Title: Homo sapiens B2RBH2 (5'-nucleotidase)

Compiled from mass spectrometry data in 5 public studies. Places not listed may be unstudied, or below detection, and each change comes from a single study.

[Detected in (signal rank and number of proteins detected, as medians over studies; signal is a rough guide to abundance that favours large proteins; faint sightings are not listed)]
- coronary artery smooth muscle cells: rank 100 of 3400 (1 study)
- gingival fibroblasts (Homo sapiens with Human alphaherpesvirus 1): rank 160 of 5200 (1 study)
- hTERT-BJ-5ta fibroblasts: rank 1400 of 2300 (1 study)

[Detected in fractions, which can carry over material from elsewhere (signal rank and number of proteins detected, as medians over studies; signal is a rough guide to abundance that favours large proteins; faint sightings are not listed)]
- RPE-1 cells, cell-derived extracellular matrix: rank 9 of 1200 (1 study)

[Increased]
- HSV-1 infection 48 h vs 0 h — human gingival fibroblasts cultured in vitro — 1.6× (n=3)
- HSV-1 infection 72 h vs 0 h — human gingival fibroblasts cultured in vitro — 1.8× (n=3)

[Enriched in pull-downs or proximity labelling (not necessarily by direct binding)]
- TLR7 probe vs IgG control — streptavidin pull-downs of cell-surface proximity-labelled human MEL562 melanoma cells — quantified only in TLR7 probe (n=3)